== Rattus norvegicus Sgta (Small glutamine-rich tetratricopeptide repeat-containing protein alpha) [O70593] ==

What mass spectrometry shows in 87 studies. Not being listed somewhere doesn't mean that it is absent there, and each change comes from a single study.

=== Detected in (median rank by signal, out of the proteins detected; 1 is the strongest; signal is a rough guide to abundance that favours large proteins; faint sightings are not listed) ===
  primitive heart tube | no. 640 of 7100 (1 study)
  heart primordium | no. 730 of 7200 (1 study)
  cortical neurons | no. 500 of 3300 (2 studies, 300 to 710)
  cerebral cortex | no. 590 of 3900 (1 study)
  lateral septum | no. 750 of 3800 (1 study)
  INS-1 832/13 cells | no. 740 of 3200 (1 study)
  frontal cortex | no. 990 of 5800 (2 studies, 990 to 1000)
  ovary | no. 660 of 2400 (1 study)
  oligodendrocyte precursor cells | no. 800 of 3400 (1 study)
  thymus | no. 860 of 3800 (1 study)
  visual cortex | no. 630 of 1900 (1 study)
  spleen | no. 760 of 2600 (1 study)
  NR8383 cells | no. 1200 of 6000 (1 study)
  cardiomyocytes | no. 900 of 3500 (4 studies, 790 to 1100)
  spermatids | no. 1000 of 4200 (1 study)
  trigeminal ganglion | no. 1100 of 4800 (1 study)
  hippocampus | no. 1000 of 4200 (10 studies, middle half 900 to 1200)
  kidney | no. 1000 of 4000 (6 studies, 850 to 1600)
  astrocytes | no. 1000 of 3700 (1 study)
  spermatocytes | no. 1100 of 4300 (1 study)
  cerebellar white matter | no. 1200 of 4900 (1 study)
  INS-1E cells | no. 1400 of 6300 (2 studies, 850 to 1900)
  neurointermediate lobe of pituitary | no. 1500 of 7400 (2 studies, 1200 to 1700)
  medial amygdala | no. 1200 of 4500 (1 study)
  kidney tubules | no. 1300 of 5900 (1 study)
  testis | no. 960 of 3000 (4 studies, 880 to 1200)
  neocortex | no. 1000 of 3300 (1 study)
  PC12 cells | no. 1100 of 3600 (3 studies, 440 to 1200)
  cerebellum molecular layer | no. 1300 of 5100 (1 study)
  skeletal muscle | no. 920 of 2600 (2 studies, 740 to 1100)
  nucleus accumbens | no. 1400 of 5900 (2 studies, 830 to 2000)
  medial prefrontal cortex | no. 1200 of 4500 (1 study)
  brain | no. 1100 of 3000 (8 studies, middle half 880 to 1300)
  cochlea | no. 930 of 2000 (1 study)
  submandibular gland | no. 1400 of 4700 (1 study)
  cardiac fibroblasts | no. 1100 of 2800 (1 study)
  spinal cord | no. 1600 of 5500 (4 studies, 690 to 2000)
  muscle | no. 830 of 1400 (1 study)
  heart | no. 1400 of 4300 (8 studies, middle half 1000 to 1700)
  lung | no. 1600 of 5100 (3 studies, 1200 to 2400)
  heart left ventricle | no. 1300 of 3400 (3 studies, 870 to 1800)
  liver | no. 1300 of 3400 (11 studies, middle half 1100 to 1600)
  Sertoli cells | no. 1500 of 4400 (1 study)
  glomerulus | no. 1800 of 6200 (1 study)
  C6 cells | no. 890 of 1300 (1 study)
  R28 cells | no. 1600 of 4200 (1 study)
  RCS cells | no. 1400 of 3400 (1 study)
  bone marrow mesenchymal stromal cells | no. 2100 of 7300 (1 study)
  INS-1 cells | no. 1800 of 5000 (1 study)
  heart ventricle | no. 1200 of 2100 (1 study)
  right atrium | no. 2000 of 5700 (1 study)
  left atrium | no. 2000 of 5600 (1 study)
  urine | no. 1200 of 1900 (1 study)
  right ventricle | no. 2100 of 5300 (1 study)
  left ventricle | no. 2200 of 5400 (1 study)
  cardiomyocyte-neuron co-culture | no. 1500 of 2500 (1 study)
  prostate | no. 1900 of 3900 (1 study)
  atrial cardiomyocytes | no. 2100 of 4400 (1 study)
  cultured neuronal cells | no. 2900 of 6300 (1 study)

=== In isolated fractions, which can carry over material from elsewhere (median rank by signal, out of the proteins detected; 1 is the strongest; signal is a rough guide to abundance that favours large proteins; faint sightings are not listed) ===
  INS-1E cells, cytoplasm | no. 730 of 6800 (1 study)
  frontal cortex, synaptosomes | no. 1300 of 6700 (1 study)
  hippocampus, synaptoneurosomes | no. 1100 of 3800 (1 study)

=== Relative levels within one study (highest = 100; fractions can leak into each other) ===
  brain 100, kidney 83, skeletal muscle 74, testis 70, down to lung 31
  kidney 100, testis 90, skeletal muscle 75, lung 49
  tumor cell spheroids 100, angiotumoroids 54, microvascular fragment spheroids 47
  fractions of INS-1E cells: cytoplasm 100, whole 25, membranes 4, nucleus 3

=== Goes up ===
  membrane-enriched fraction of rat L6 myoblast cell line differentiated into myotubes; 3 days of differentiation vs undifferentiated myoblasts: 1.4x (n=3)

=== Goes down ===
  angiotumoroids of primary rat breast tumor cells co-cultured with adipose-derived microvascular fragments in low-attachment culture vs spheroids of primary rat breast tumor cells grown in low-attachment culture; angiotumoroid (tumor cells plus microvascular fragments) vs tumor cell spheroid: 1.7x (n=4)
  right cerebral cortex of adult rats; MCAO with 7 days reperfusion vs sham: 1.6x (n=4)

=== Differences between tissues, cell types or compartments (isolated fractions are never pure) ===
  Rattus norvegicus; brain vs liver: 1.6x higher (n=3)
  Rattus norvegicus INS-1E cells; cytoplasm vs total lysate: 3.1x higher (n=3)
  Rattus norvegicus INS-1E cells; membrane fraction vs total lysate: 6.8x lower (n=3)
  Rattus norvegicus INS-1E cells; nucleus vs total lysate: 7.9x lower (n=3)
  Rattus norvegicus; kidney vs lung: 2.9x higher (n=8, technical repeats)
  Rattus norvegicus; lung vs kidney: 2.2x lower (n=4)
  Rattus norvegicus; testis vs liver, both fresh frozen: 1.6x higher (n=4)